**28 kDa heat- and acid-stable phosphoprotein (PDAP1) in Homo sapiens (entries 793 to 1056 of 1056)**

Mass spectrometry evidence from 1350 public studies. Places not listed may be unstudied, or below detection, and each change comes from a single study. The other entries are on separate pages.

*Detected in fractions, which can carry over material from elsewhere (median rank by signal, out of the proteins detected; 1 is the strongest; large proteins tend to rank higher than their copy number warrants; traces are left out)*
* SW480 cells, culture medium  #340 of 5100 (1 study)
* stomach, ultrafiltrate fraction (<10 kDa)  #96 of 410 (1 study)
* BEAS-2B cells, cytoplasm  #320 of 3800 (1 study)
* HEK293F cells, sucrose cushion pellet  #260 of 2000 (1 study)
* lung cancer cell lines, culture medium  #370 of 4100 (1 study)
* MDA-MB-231 cells, nucleus  #460 of 4600 (1 study)
* cancer-associated fibroblasts, culture medium  #450 of 4100 (1 study)
* MDA-MB-231 cells, cytosol  #460 of 4200 (1 study)
* ASC52telo cells, extracellular vesicles  #430 of 3700 (1 study)
* prostate cancer cells, culture medium  #210 of 830 (1 study)
* iPSC-derived astrocytes, culture medium  #400 of 3100 (1 study)
* hippocampus, RIPA buffer extract  #510 of 4200 (1 study)
* HEK293 cells, nucleoplasm  #520 of 4000 (1 study)
* pancreatic ductal adenocarcinoma cells, secretome  #460 of 3100 (1 study)
* MDA-MB-231 cells, membranes  #580 of 4300 (1 study)
* adipose-derived mesenchymal stromal cells, culture medium  #540 of 3700 (2 studies, 250 to 830)
* Huh7 cells, cytoplasm  #670 of 5700 (1 study)
* BLaER1 cells, chromatin  #620 of 4800 (1 study)
* hippocampus, lysis buffer extract  #590 of 4300 (1 study)
* HCT116 cells, nucleoli  #290 of 970 (1 study)
* cancer-associated myofibroblasts, culture medium  #300 of 1000 (1 study)
* HBEC34-KT cells, culture medium  #730 of 5000 (1 study)
* HEK293F cells, microsomes  #630 of 3500 (1 study)
* pancreatic cancer stem cells, culture medium  #410 of 1400 (1 study)
* engineered vascular tissue, soluble extract  #1000 of 8100 (1 study)
* umbilical vein endothelial cells, mitochondria (Homo sapiens with Acinetobacter baumannii)  #600 of 2600 (1 study)
* MIA PaCa-2 cells, membranes  #580 of 2300 (1 study)
* K562 cells, NP-40-soluble fraction  #900 of 5400 (1 study)
* foreskin fibroblasts, cytoplasm  #960 of 5900 (1 study)
* HEK293 cells, culture medium  #640 of 2500 (1 study)
* RKO cells, culture medium  #600 of 2200 (1 study)
* fetal cortex cerebroids, cellular CHAPS-soluble fraction  #680 of 2700 (1 study)
* blood plasma, depleted of abundant proteins  #610 of 2200 (1 study)
* HEK293 cells, mitochondria  #1100 of 7000 (2 studies, 810 to 1400)
* MIA PaCa-2 cells, culture medium  #680 of 2600 (2 studies, 650 to 710)
* U2OS cells, mitochondria  #620 of 2100 (1 study)
* MDA-MB-231 cells, mitochondria  #610 of 2100 (1 study)
* iPSC-derived motor neurons, synaptosomes  #780 of 3300 (1 study)
* PANC-1 cells, culture medium  #720 of 2800 (1 study)
* fibroblasts, cytosol  #1100 of 6100 (1 study)
* 3D bone model, culture medium  #670 of 2300 (1 study)
* LS1034 cells, culture medium  #1100 of 5700 (1 study)
* kidney organoids, cellular fraction  #940 of 4100 (1 study)
* SH-SY5Y cells, plasma membrane  #1000 of 4600 (1 study)
* fibroblasts, cytosol (Homo sapiens with Murine respirovirus)  #1200 of 5900 (1 study)
* A549 cells, early endosomes (Homo sapiens with Influenza A virus)  #1300 of 7400 (1 study)
* retina, lysis buffer extract  #1100 of 4400 (1 study)
* HEK293 cells, cytosol  #1000 of 3500 (1 study)
* liver, microsomes  #1100 of 3800 (1 study)
* neuroblastoma xenograft, plasma membrane  #1200 of 4300 (1 study)
* IMR-90 cells, insoluble fraction  #1600 of 7300 (1 study)
* HEK293 cells, soluble fraction  #1200 of 4300 (1 study)
* NLF cells, plasma membrane  #1300 of 4300 (1 study)
* fibroblasts, organelles (Homo sapiens with Murine respirovirus)  #1600 of 6700 (1 study)
* HEK293F cells, nucleus  #1400 of 5100 (1 study)
* spinal cord, synaptoneurosomes  #1500 of 5500 (1 study)
* fibroblasts, organelles  #1700 of 6700 (1 study)
* A549 cells, late endosomes (Homo sapiens with Influenza A virus)  #1800 of 7200 (1 study)
* NGP cells, plasma membrane  #1600 of 5500 (1 study)
* iPSC-derived cardiac fibroblast matrix, decellularized extracellular matrix  #1700 of 5700 (1 study)
* glioblastoma cells, mitochondria-associated membranes  #1900 of 7500 (1 study)

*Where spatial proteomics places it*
* cytosol, including cytoskeleton  HCC827 cells, MCF7 cells, NCI-H322 cells, U251 cells

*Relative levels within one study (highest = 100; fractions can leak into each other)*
* haematopoietic and lymphoid cancer cell lines 100, kidney cancer cell lines 65, autonomic ganglia cancer cell lines 61, large intestine cancer cell lines 60, down to biliary tract cancer cell lines 24
* HT-29 cells 100, RKO cells 79, induced pluripotent stem cells 41
* T47D cells 100, HCC1937 cells 47, BT-20 cells 45, MCF7 cells 32, down to MDA-MB-415 cells 3
* OCI-AML3 cells 100, PL-21 cells 83, NB4 cells 77, U-937 cells 75, down to KG-1a cells 29
* COR-L24 cells 100, TT cells 82, SU.86.86 cells 44, KYSE-270 cells 34
* HFE cells 100, MKN cells 72, NUGC cells 37
* fractions of trophectoderm stem cells: whole 100, extracellular vesicles 49
* SNU-387 cells 100, PH5CH hepatocytes 76, SNU-182 cells 55, HuH-6 cells 48, down to HepG2 cells 34
* K562 cells 100, MCF7 cells 95, A431 cells 82, SK-MEL-147 cells 73, down to LPS141 cells 40
* U266 cells extracellular vesicles 100, MM.1S cells extracellular vesicles 13, H929 cells extracellular vesicles 13
* MIA PaCa-2 cells 100, PANC-1 cells 93, HPAC cells 72, Panc 10.05 cells 67, down to AsPC-1 cells 42
* SNU-387 cells 100, PH5CH cells 77, PH5CH-LTm cells 63, SNU-182 cells 55, down to HepG2 cells 34
* SH-SY5Y cells 100, NLF cells 66, NBL-S cells 49
* GIN31 cells 100, GIN8 cells 67, GIN28 cells 67, astrocytes 23
* GIN31 cells membranes 100, GIN28 cells membranes 70, GIN8 cells membranes 62, astrocytes membranes 32
* reticulocytes 100, bone marrow reticulocytes 96, red blood cells 8
* fractions of MDA-MB-231 cells: large extracellular vesicles 100, small extracellular vesicles 56, motile vesicles 16, blebbisomes 11

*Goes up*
* TGS1 knockdown vs control shRNA — human acute myeloid leukaemia cells — 1.6x (n=3)
* SARS-CoV-2 infection vs mock — primary human brain astrocytes cultured from healthy cortical tissue — 1.4x (n=3)
* SARS-CoV-2 infection (24 h) vs mock — human Calu-3 cells — 1.7x (n=3)
* hESC-macrophage engraftment vs no macrophages, day 14 — engineered cardiac microtissues from human embryonic stem cell-derived cardiomyocytes and fibroblasts — 1.5x (n=9)
* day 43 vs day 0 of differentiation — human cerebral organoids derived from stem cells — 1.6x (n=4)
* day 70 vs day 0 of differentiation — human cerebral organoids derived from stem cells — 1.7x (n=4)
* day 120 vs day 0 of differentiation — human cerebral organoids derived from stem cells — 1.6x (n=4)
* colorectal cancer tumor vs adjacent normal tissue — colon tissue from colorectal cancer patients — 2.4x (n=45)
* FBL knockdown vs scrambled control, 48 h — cultured human cells — 1.4x (n=3)
* gefitinib-resistant HCC827/GR vs parental HCC827 — human HCC827 lung adenocarcinoma cells — 1.5x (n=3)
* 15 µM BI8626 (24 h) vs DMSO vehicle — human HEK293T cells — 1.6x (n=4)
* chronic BRAF-inhibitor resistant vs parental, both DMSO-treated — human K029A melanoma cells — 1.9x (n=3)
* chromophobe renal cell carcinoma tumour vs adjacent healthy kidney tissue — adjacent non-tumour kidney tissue from patients with chromophobe renal cell carcinoma — 1.7x (n=10)
* day 34 vs day 22 of differentiation — kidney organoids differentiated from human induced pluripotent stem cells — 1.6x (n=3)
* differentiation day 4 (96 h) vs proliferating myoblasts (day -1) — immortalized human KM155C25 skeletal muscle satellite cells — 1.3x (n=3)
* hepatocellular carcinoma tumor vs adjacent non-tumor tissue — liver tissue from patients with hepatocellular carcinoma — 1.6x (n=124)
* hepatocellular carcinoma tumor vs matched adjacent non-tumor tissue — liver tissue of hepatocellular carcinoma patients — 2.8x (n=8)
* long-term estrogen-deprived (LTED) vs parental, both serum-starved and unstimulated — human MCF7 breast cancer cells — 1.7x (n=3)
* MDA-MB-231 triple-negative breast cancer cells vs non-tumorigenic MCF-10A cells — human MDA-MB-231 breast cancer cells vs human MCF-10A breast epithelial cells — 1.9x (n=9)
* radioresistant vs parental (radiosensitive) — human MDA-MB-231 triple-negative breast cancer cells — 2.3x (n=3)
* pancreatoblastoma vs normal — formalin-fixed paraffin-embedded pancreas tissue from people — 1.7x (n=9)
* 48 h after enzymatic dissociation vs undissociated monolayer — human induced pluripotent stem cell-derived retinal pigment epithelium monolayers — 1.3x (n=3)
* U266 EVs vs MM.1s EVs — extracellular vesicles from human U266 multiple myeloma cells vs extracellular vesicles from human MM.1s multiple myeloma cells — 7.5x (n=3)
* reconditioning with whole blood vs decellularized — tissue-engineered human veins — 1.7x (n=15)

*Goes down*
* PeS-9 (4 µM, 48 h) vs DMSO vehicle — human 22Rv1 prostate cancer cells — 1.6x (n=3)
* actinomycin D + nutlin-3a vs untreated — human A549 lung carcinoma cells (lysate) — 2.3x (n=3)
* day 13 vs day 7 of culture, cells from healthy lungs — primary human alveolar type 2 epithelial cells cultured in decellularized human lung slices (newly synthesized proteins) — 2.1x (n=5)
* osteogenic induction for 14 days vs growth medium (day 0), mock control cells — human ASC/TERT1 adipose-derived mesenchymal stem cells carrying an empty vector — 1.7x (n=3)
* TWS119 (7 µmol/L) vs DMSO — chronically stimulated human primary CD8+ T cells expanded in culture — 3.4x (n=3)
* cortical organoids (IDMA medium) vs undifferentiated iPSCs — 10-week cortical organoids differentiated from human induced pluripotent stem cells vs human induced pluripotent stem cells (UCLiOO017-A-1 line) — 2.3x (n=3)
* cortical organoids (BrainPhys medium) vs undifferentiated iPSCs — 10-week cortical organoids differentiated from human induced pluripotent stem cells vs human induced pluripotent stem cells (UCLiOO017-A-1 line) — 4x (n=3)
* STM METTL3 inhibitor vs DMSO — cultured human cells — 1.6x (n=4)
* 60 days of differentiation vs undifferentiated stem cells — human neocortex-derived neuroepithelial stem cell cultures — 4.7x (n=3)
* 120 days of differentiation vs undifferentiated stem cells — human neocortex-derived neuroepithelial stem cell cultures — 1.6x (n=2)
* rosiglitazone vs solvent control — adipocytes differentiated in culture from stromal vascular fraction cells of human subcutaneous adipose tissue — 1.9x (n=7)
* WEHI-092 (10 µM, 6 h) vs DMSO — human DLD-1 colorectal cancer cells — 1.5x (n=5)
* WEHI-092 (6 h) vs DMSO — human DLD-1 colorectal adenocarcinoma cells — 1.5x (n=5)
* Barrett's esophagus vs normal esophagus — esophageal biopsies from humans — 2.3x (n=5)
* V8 protease (24 h) vs vehicle control — culture medium of human HaCaT keratinocytes — 3.8x (n=5)
* POMGNT1 knockout vs wild type — human HEK293T cells — 1.8x (n=5)
* MG132 vs DMSO in complete medium — human HEK293T cells — 1.6x (n=4)
* MG132 vs DMSO in cysteine-free medium — human HEK293T cells — 1.9x (n=4)
* day 12 of hepatogenic differentiation vs day 0 undifferentiated — human induced pluripotent stem cells undergoing hepatogenic differentiation — 1.9x (n=4)
* day 12 of HC3X differentiation vs day 0 undifferentiated — human induced pluripotent stem cells undergoing hepatogenic differentiation — 2.3x (n=4)
* day 20 of HC3X differentiation vs day 0 undifferentiated — human induced pluripotent stem cells undergoing hepatogenic differentiation — 3.1x (n=4)
* HCMV infection (72 h) vs mock, in wild-type cells — human HFF-1 foreskin fibroblasts — 1.6x (n=4)
* narciclasine (24 h) vs DMSO — human HMC3 microglial cells — 1.6x (n=3)
* MERS-CoV infection (24 h) vs mock — human Huh7 hepatoma cells — 1.4x (n=3)
* Ngn2-induced neurons (18 days) vs hiPSCs — human hiPSC-derived Ngn2-induced neurons vs human hiPSCs — 1.8x (n=2)
* day 1 vs day 0 of neuronal differentiation — H9 human embryonic stem cells differentiating into induced neurons by NGN2 induction — 1.4x (n=2)
* day 2 vs day 0 of neuronal differentiation — H9 human embryonic stem cells differentiating into induced neurons by NGN2 induction — 1.4x (n=2)
* day 4 vs day 0 of neuronal differentiation — H9 human embryonic stem cells differentiating into induced neurons by NGN2 induction — 1.6x (n=2)
* day 6 vs day 0 of neuronal differentiation — H9 human embryonic stem cells differentiating into induced neurons by NGN2 induction — 1.7x (n=2); this study has 3 more such comparisons
* day 40 neurons vs undifferentiated iPSCs — human iPSC-derived NGN2-induced glial-free excitatory neurons (igNeurons) differentiated from iPSCs — 2.1x (n=3)
* day 14 of neuronal induction vs undifferentiated iPSCs — human iPSC-derived cells carrying doxycycline-inducible NGN2, cultured feeder-free — 1.8x (n=3)
* aneurysm tissue without thrombus vs control aorta — infrarenal abdominal aorta tissue from human adults — 2.5x (n=5)
* TNFα and IL-1β stimulation (14 days) vs unstimulated — small extracellular vesicles from the supernatant of human iPSC-derived astrocytes — 1.6x (n=5)
* pro-fibrotic conditions (no bFGF, higher seeding density) vs control (bFGF) — decellularized extracellular matrix deposited by iPSC-derived cardiac fibroblasts — 3.2x (n=3)
* day 60 vs day 5 of maturation, cTnC D65A mutant — human iPSC-derived cardiomyocytes — 6.1x (n=3)
* day 7 of neuronal differentiation vs undifferentiated iPSCs — human KOLF2.1J iPSCs differentiated into neurons in culture — 1.8x (n=5)
* day 3 vs day 0 of doxycycline-induced NGN3 differentiation — human NGN3-inducible iPSC-derived neurons (NGN3m line) differentiated in culture — 1.6x (n=3)
* day 5 vs day 0 of doxycycline-induced NGN3 differentiation — human NGN3-inducible iPSC-derived neurons (NGN3m line) differentiated in culture — 2.1x (n=3)
* HSV-1 (MOI 1, 5 days) vs mock infection — human iPSC-derived (KOLF2.1J) neurons differentiated for 21 days — 2x (n=3)
* day 7 of differentiation vs day 0 iPSCs — human Ff-I01 iPSCs differentiated into hepatocyte-like cells in 2D culture — 3.1x (n=3)
* day 9 of differentiation vs day 0 iPSCs — human Ff-I01 iPSCs differentiated into hepatocyte-like cells in 2D culture — 2.1x (n=3)
* day 11 of differentiation vs day 0 iPSCs — human Ff-I01 iPSCs differentiated into hepatocyte-like cells in 2D culture — 2.1x (n=3)
* day 13 of differentiation vs day 0 iPSCs — human Ff-I01 iPSCs differentiated into hepatocyte-like cells in 2D culture — 2.5x (n=3); this study has 2 more such comparisons
* LNCaP prostate cancer cells vs benign RWPE-1 cells, both in MEM — human LNCaP prostate cancer cells vs human RWPE-1 benign prostate epithelial cells — 3.5x (n=3)
* doxycycline-induced expanded PABPN1 (Ala16) vs vehicle — cytosolic fraction of human MB135 myoblasts with inducible PABPN1 Ala16 — 1.7x (n=3)
* TGF-β1 (10 days) vs untreated — human MCF10A cells — 1.3x (n=2)
* cisplatin-resistant vs cisplatin-sensitive — human MDA-MB-231 triple-negative breast cancer cells — 1.7x (n=3)
* cisplatin-resistant vs cisplatin-sensitive — human MDA-MB-231 triple-negative breast cancer cells — 1.6x (n=3)
* palbociclib (7 days) vs DMSO, in serum-containing medium — human MDA-MB-231 breast cancer cells — 1.7x (n=2)
* palbociclib (7 days) vs DMSO, serum-free medium for the last 24 h — human MDA-MB-231 breast cancer cells — 1.3x (n=3)
* 100 nM crenolanib vs DMSO control — human MOLM-14 acute myeloid leukemia cells — 1.8x (n=3)
* 500 nM brequinar (7 days) vs DMSO — human PaTu-8902 pancreatic cancer cells — 1.7x (n=3)
* 5 uM brequinar (7 days) vs DMSO — human PaTu-8902 pancreatic cancer cells — 2x (n=3)
* erythrocytes vs circulating reticulocytes — human erythrocytes isolated from peripheral blood vs human circulating reticulocytes isolated from peripheral blood — 10x (n=4)
* day 18 vs day 0 of neuronal induction, 2D culture — human ReNcell neural stem cells differentiated into neurons — 1.8x (n=2)
* day 8 vs day 0 of neuronal induction, 3D culture — human ReNcell neural stem cells differentiated into neurons — 1.5x (n=2)
* day 18 vs day 0 of neuronal induction, 3D culture — human ReNcell neural stem cells differentiated into neurons — 2.2x (n=2)
* palbociclib 6 days vs 2 days — human RPE1 cells arrested in G1 with palbociclib — 1.3x (n=3)
* retinoic acid in 10% FBS for 6 days vs undifferentiated — human SH-SY5Y neuroblastoma cells — 2x (n=3)
* retinoic acid then retinoic acid plus TPA in 10% FBS for 6 days vs undifferentiated — human SH-SY5Y neuroblastoma cells — 1.5x (n=3)
* retinoic acid in 3% FBS for 6 days vs undifferentiated — human SH-SY5Y neuroblastoma cells — 1.7x (n=3)
* 2 days after wounding vs 1 day after wounding — full-thickness skin biopsies from leg wounds of healthy older adults — 2x (n=14)
* 7 days after wounding vs 1 day after wounding — full-thickness skin biopsies from leg wounds of healthy older adults — 1.9x (n=14)
* SW620 vs SW480 cells — human SW620 colorectal adenocarcinoma cells vs human SW480 colorectal adenocarcinoma cells — 1.6x (n=3)
* Sertoli cell only syndrome vs obstructive azoospermia with normal spermatogenesis — formalin-fixed paraffin-embedded testis biopsies from men with azoospermia — 2.1x (n=9)
* 20 nm ammonium gold nanoparticles (15 µg/mL, 24 h) vs untreated — undifferentiated human THP-1 monocytic cells — 1.5x (n=3)
* TNF plus cycloheximide (4 h) vs before treatment — culture supernatant of human THP-1 cells — 3.4x (n=4)
* TNF plus cycloheximide (24 h) vs before treatment — culture supernatant of human THP-1 cells — 3.4x (n=4)
* PMA-differentiated M0 macrophages vs undifferentiated THP-1 monocytes — PMA-differentiated human THP-1 macrophages vs human THP-1 cells — 2x (n=3)
* DON vs untreated — human U1 promonocytic cells latently infected with HIV-1 — 1.7x (n=3)
* DON plus prostratin vs untreated — human U1 promonocytic cells latently infected with HIV-1 — 1.7x (n=3)
* DON vs untreated — human U937 promonocytic cells — 1.6x (n=3)
* DON plus prostratin vs untreated — human U937 promonocytic cells — 1.8x (n=3)

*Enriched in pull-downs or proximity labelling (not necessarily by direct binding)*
* mutant GFP-ELOF1 pull-down vs GFP alone, untreated — GFP pull-downs from chromatin-enriched fractions of human cells — quantified only in ELOF1 mutant (n=4)
* 10 µM EdU vs no EdU — EdU-labelled chromatin pull-downs from human cultured cells — 3.1x (n=3)
* 1 µM EdU vs no EdU — EdU-labelled chromatin pull-downs from human cultured cells — 3.1x (n=3)
* biotin labeling vs no biotin, both after bafilomycin A1 pretreatment — streptavidin pull-downs from human cells expressing miniTurbo-OPTN-GFP — 4x (n=4)
* FLAG-TurboID-UPF1 vs FLAG-TurboID alone, in SMG7 knockout cells with SMG5 knockdown — streptavidin pull-downs of biotinylated proteins from human Flp-In T-REx 293 cells expressing FLAG-TurboID constructs — quantified only in UPF1 KO+SMG5 KD (n=3)
* BirA-ADAR1 p150 vs BirA-GFP, both interferon alpha 2a treated — BioID proximity-labeling pull-downs from human Flp-In T-REx 293 cells — 2.5x (n=3)
* BirA-ADAR1 p150 vs BirA-GFP, both poly(I:C) treated — BioID proximity-labeling pull-downs from human Flp-In T-REx 293 cells — 2.1x (n=3)
* BirA*-FLAG-HDLBP induced (doxycycline) vs uninduced, both with biotin — streptavidin pull-downs of biotinylated proteins from human HEK293 Flp-In T-REx cells carrying BirA*-FLAG-HDLBP — quantified only in HDLBP BioID (n=2)
* wild-type FUBI-eS30-StHA pull-down vs HASt-GFP pull-down — StrepTactin pull-downs from human HEK293 Flp-In T-REx cells — quantified only in FUBI-eS30 WT (n=3)
* TurboID-UPF3B wild type vs TurboID control — proximity-labelled proteins in human Flp-In T-REx 293 UPF3B knockout cells — quantified only in UPF3B wild type (n=3)
* TurboID-TTC5 pull-down vs untagged cells, both DMSO — streptavidin pull-downs of biotinylated proteins from human Flp-In T-REx HEK293 cells — 2.2x (n=2)
* TurboID-SCAPER pull-down vs untagged cells, both with combretastatin A4 — streptavidin pull-downs of biotinylated proteins from human Flp-In T-REx HEK293 cells — 2.4x (n=2)
* anti-CCT3 IP vs mock IgG IP, cytoplasmic fraction — pull-downs from the cytoplasmic fraction of DSP-crosslinked human HEK293-F cells — quantified only in cytoplasm CCT3 (n=4)
* anti-CCT3 IP vs mock IgG IP, nuclear fraction — pull-downs from the nuclear fraction of DSP-crosslinked human HEK293-F cells — quantified only in nucleus CCT3 (n=4)
* TurboID-RNF10 (24 h) pull-down vs TurboID-eGFP (6 h induction) pull-down — streptavidin pull-downs of biotinylated proteins from human HEK293 Flp-In cells expressing TurboID-RNF10 vs streptavidin pull-downs of biotinylated proteins from human HEK293 Flp-In cells expressing TurboID-eGFP — 3.7x (n=3)
* BirA-alpha-catenin pull-down vs BirA empty vector — streptavidin pull-downs from human Hep3B hepatocellular carcinoma cells expressing doxycycline-induced BirA-tagged proteins — quantified only in BirA-CTNNA1 (n=4)
* Kv1.3-TurboID fusion pull-down vs non-TurboID control pull-down — streptavidin pull-downs of biotinylated proteins from human Jurkat T cells — quantified only in Kv1.3-TurboID (n=3)
* IFNAR2-TurboID vs Lyn11-GFP-TurboID, no IFN-α2 — streptavidin pull-downs of biotinylated proteins from human MRC-5/hTERT lung fibroblasts expressing TurboID fusions — 2.4x (n=3)
* IFNAR2-TurboID vs Lyn11-GFP-TurboID, both with IFN-α2 for 20 min — streptavidin pull-downs of biotinylated proteins from human MRC-5/hTERT lung fibroblasts expressing TurboID fusions — 3.5x (n=3)
* IFNAR2-TurboID vs Lyn11-GFP-TurboID, both with IFN-α2 for 60 min — streptavidin pull-downs of biotinylated proteins from human MRC-5/hTERT lung fibroblasts expressing TurboID fusions — 2.8x (n=3)
* BirA-KINDLIN3 vs wild type, both with biotin — streptavidin pull-downs from human NB4 promyelocytic leukemia cells differentiated with ATRA for 7 days — quantified only in BirA-KINDLIN3 + biotin (n=3)
* 5' cap0 dsRNA vs 5' hydroxyl dsRNA — nucleic acid affinity pull-downs from lysates of human THP-1 cells — quantified only in dsRNA-CAP0 (n=4)

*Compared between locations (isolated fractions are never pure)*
* immune-enriched vs tumor-enriched cellular neighborhood — archival FFPE triple-negative breast cancer tissue, laser-microdissected cellular neighborhoods — 1.6x lower (n=4)
* nucleus vs cytosol, resting cells — Homo sapiens CD4+ T cells — 3.2x lower (n=3)
* membrane/organelle fraction vs cytosol, resting cells — Homo sapiens CD4+ T cells — 2x lower (n=3)
* isolated cerebral vessels vs bulk cortical tissue — cortical brain tissue of healthy adult humans — 3.5x lower (n=4)
* nucleus vs cytoplasm in mock-infected cells — Homo sapiens cultured cells — 1.7x lower (n=4)
* embryonic stem cells vs foreskin fibroblasts — Homo sapiens — 1.5x higher (n=3)
* fibroblastic foci vs IPF alveoli — laser-capture microdissected formalin-fixed lung tissue from humans — 2.1x higher (n=12)
* nuclear vs cytoplasmic fraction, mock-infected — Homo sapiens foreskin fibroblasts — 4.6x lower (n=3)
* nuclear fraction vs cytoplasmic fraction — Homo sapiens HEK293F cells — 4.6x lower (n=4)
* HepG2 cells vs PH5CH hepatocytes — Homo sapiens — 2.2x lower (n=3)
* HLE cells vs PH5CH hepatocytes — Homo sapiens — 1.6x lower (n=3)
* HT-29 cells vs iPSCs — Homo sapiens — 2.5x higher (n=3)
* HUVECs vs iPSCs — Homo sapiens — 1.5x higher (n=3)
* neurites vs somata, wild-type ZNF804A — Homo sapiens iPSC-derived cortical neurons — 1.5x higher (n=5)
* liver sinusoidal endothelial cells vs hepatocytes — Homo sapiens — 2.8x higher (n=3)
* MoVes vs small EVs — extracellular vesicles from human MDA-MB-231 breast cancer cells — 3.3x lower (n=3)
* islets vs exocrine tissue, non-pregnant — Homo sapiens — 1.5x lower (n=6)
* PC3 vs 22RV1 cells, both vehicle controls in full medium — Homo sapiens — 1.7x lower (n=2)
* RKO cells vs iPSCs — Homo sapiens — 2x higher (n=3)
* small extracellular vesicles vs cell lysate — human SW480 colorectal cancer cells — 4.3x lower (n=3)
* large extracellular vesicles vs cell lysate — human SW480 colorectal cancer cells — 3.9x lower (n=3)
* extracellular vesicles vs whole cell lysate — Homo sapiens trophectoderm stem cells — 1.7x lower (n=6)

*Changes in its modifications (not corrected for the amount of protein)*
* K117 acetylation (Q13442): HDAC3 knockout with catalytically inactive HDAC3 vs wild type — human HAP1 cells — 1.6x lower (n=3)
* K172 acetylation (Q13442): MS-275 (3 µM, 24 h) vs untreated — human HAP1 cells — 1.5x lower (n=3)
* S170 phosphorylation (Q13442): vvDD-IL2 vaccinia virus infection vs mock — human PANC-1 pancreatic carcinoma cells — 2.1x higher (n=4)
* S170 phosphorylation (Q13442): LB-100 (4 µM, 12 h) vs untreated — human SW-480 colorectal adenocarcinoma cells — 2.1x higher (n=4)
* S176 phosphorylation (Q13442): 30 min anti-IgM stimulation vs unstimulated, both with DMSO solvent — human BL-2 Burkitt lymphoma cells — 1.9x higher (n=2)
* S176 phosphorylation (Q13442): 10% serum (10 min) vs untreated — human BT-474 cells — 1.6x lower (n=4)
* S176 phosphorylation (Q13442): 10% serum (10 min) vs untreated — human DLD-1 cells — 1.6x higher (n=4)
* S176 phosphorylation (Q13442): 10% serum (10 min) vs untreated — human HaCaT cells — 1.8x higher (n=4)
* S176 phosphorylation (Q13442): advanced heart failure vs non-failing control — left ventricle myocardium of adult humans — 1.5x lower (n=8)
* S176 phosphorylation (Q13442): monkeypox virus infection (12 h) vs mock — human foreskin fibroblast HFF-1 cells — 3.1x higher (n=5)
* S176 phosphorylation (Q13442): monkeypox virus infection (24 h) vs mock — human foreskin fibroblast HFF-1 cells — 4.8x higher (n=5)
* S176 phosphorylation (Q13442): vvDD-IL2 vaccinia virus infection vs mock — human PANC-1 pancreatic carcinoma cells — 1.5x higher (n=4)
* S176 phosphorylation (Q13442): USP7 inhibitor (2 h) vs untreated — human retinal pigment epithelial cells — 1.3x higher (n=3)
* S176 phosphorylation (Q13442): USP7 inhibitor (4 h) vs untreated — human retinal pigment epithelial cells — 2x higher (n=2)
* S176 phosphorylation (Q13442): okadaic acid vs untreated — human retinal pigment epithelial cells — 4.8x higher (n=3)
* S176 phosphorylation (Q13442): DYRK1A(WT)-SFB overexpression vs parental — human RPE-1 retinal pigment epithelial cells — 1.4x higher (n=4)
* S176 phosphorylation (Q13442): differentiated adipocytes (solvent) vs preadipocytes — differentiated human SGBS adipocytes at day 12 vs human SGBS preadipocytes — quantified only in preadipocytes (n=4)
* S176 phosphorylation (Q13442): SCF (8 min) vs untreated — human skin-derived mast cells cultured from skin — quantified only in SCF 8 min (n=3)
* S178 phosphorylation (Q13442): 30 min anti-IgM stimulation vs unstimulated, both with DMSO solvent — human BL-2 Burkitt lymphoma cells — 1.9x higher (n=2)
* S178 phosphorylation (Q13442): 10% serum (10 min) vs untreated — human DLD-1 cells — 2.9x higher (n=4)
* S178 phosphorylation (Q13442): monkeypox virus infection (24 h) vs mock — human foreskin fibroblast HFF-1 cells — 4x higher (n=5)
* S178 phosphorylation (Q13442): 10% serum (10 min) vs untreated — human ML-1 cells — 1.5x higher (n=4)
* S178 phosphorylation (Q13442): cisplatin for 24 h vs untreated, V5-CT45 cells — human OVCAR5 ovarian cancer cells — 2.4x lower (n=4)
* S178 phosphorylation (Q13442): USP7 inhibitor (2 h) vs untreated — human retinal pigment epithelial cells — 1.4x higher (n=3)
* S178 phosphorylation (Q13442): USP7 inhibitor (4 h) vs untreated — human retinal pigment epithelial cells — 2x higher (n=2)
* S178 phosphorylation (Q13442): okadaic acid vs untreated — human retinal pigment epithelial cells — 4x higher (n=3)
* S178 phosphorylation (Q13442): DYRK1B-SFB overexpression (doxycycline, 36 h) vs DYRK1B control line — human RPE1 epithelial cells — 1.5x higher (n=2)
* S178 phosphorylation (Q13442): LB-100 (4 µM, 12 h) vs untreated — human SW-480 colorectal adenocarcinoma cells — 2.4x higher (n=4)
* S19 phosphorylation (Q13442): 10% serum (10 min) vs untreated — human BT-474 cells — 15x lower (n=4)
* S19 phosphorylation (Q13442): vvDD-IL2 vaccinia virus infection vs mock — human PANC-1 pancreatic carcinoma cells — 2.4x higher (n=4)
* S19 phosphorylation (Q13442): MRTX1257 (72 h) vs DMSO — human SW837 colorectal cancer cells — 1.6x lower (n=4)
* S60 phosphorylation (Q13442): okadaic acid vs untreated — human retinal pigment epithelial cells — 1.5x lower (n=3)
* S60 phosphorylation (Q13442): hypoxia and glucose deprivation vs normoxia and glucose-replete — human T24 bladder cancer cells — 1.7x higher (n=3)
* S60 phosphorylation (Q13442): longdaysin (10 µM, 48 h) vs DMSO — human U2OS cells — 1.3x higher (n=3)
* S63 phosphorylation (Q13442): MRTX1257 (24 h) vs DMSO — human MIA PaCa-2 pancreatic cancer cells — 2x higher (n=4)
* S63 phosphorylation (Q13442): okadaic acid vs untreated — human retinal pigment epithelial cells — 1.5x lower (n=3)
* S63 phosphorylation (Q13442): MRTX1257 (24 h) vs DMSO — human SW837 colorectal cancer cells — 2.2x higher (n=4)
* S63 phosphorylation (Q13442): MRTX1257 (72 h) vs DMSO — human SW837 colorectal cancer cells — 3.4x higher (n=4)
* S63 phosphorylation (Q13442): hypoxia and glucose deprivation vs normoxia and glucose-replete — human T24 bladder cancer cells — 1.7x higher (n=3)
* T18 phosphorylation (Q13442): 10% serum (10 min) vs untreated — human BT-474 cells — 2.7x lower (n=4)
* T18 phosphorylation (Q13442): USP7 inhibitor (2 h) vs untreated — human retinal pigment epithelial cells — 1.6x higher (n=3)
* T18 phosphorylation (Q13442): USP7 inhibitor (4 h) vs untreated — human retinal pigment epithelial cells — 1.9x higher (n=2)
* T18 phosphorylation (Q13442): okadaic acid vs untreated — human retinal pigment epithelial cells — 1.6x higher (n=3)
* Y70 phosphorylation (Q13442): okadaic acid vs untreated — human retinal pigment epithelial cells — 1.5x lower (n=3)